== Bos taurus RNA-binding protein NOB1 (NOB1) ==

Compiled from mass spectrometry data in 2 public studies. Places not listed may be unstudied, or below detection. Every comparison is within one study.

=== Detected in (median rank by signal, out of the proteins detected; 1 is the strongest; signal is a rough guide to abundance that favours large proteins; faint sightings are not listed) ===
• myoblasts  rank 1100 of 4800 (1 study)

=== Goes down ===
• conventional differentiation medium vs undifferentiated myoblasts in myoblast medium [primary bovine myoblast lines derived from skeletal muscle and expanded in culture]: 2× (n=2)

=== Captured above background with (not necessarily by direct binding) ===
• anti-alpha4s pull-down vs OX8 control antibody pull-down [immunoprecipitates from bovine testis]: 18× (n=4)